**Danio rerio synpo (Synaptopodin)**

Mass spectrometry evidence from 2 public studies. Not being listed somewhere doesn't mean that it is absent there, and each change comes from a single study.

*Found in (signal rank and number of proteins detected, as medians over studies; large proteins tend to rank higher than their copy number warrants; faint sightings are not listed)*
• embryo  #4400 of 7700 (1 study)
• PAC2 cells  #4100 of 6400 (1 study)

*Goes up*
• zebrafish PAC2 embryonic cell line cultured cells | day 14 (stationary phase) vs day 8 (exponential phase) | 2.5x (n=4)
• zebrafish PAC2 embryonic cell line cultured cells | day 28 (late stationary phase) vs day 4 (early exponential phase) | 4.4x (n=3)
• zebrafish PAC2 embryonic cell line cultured cells | day 18 (early stationary phase) vs day 7 (mid-exponential phase) | 3.4x (n=3)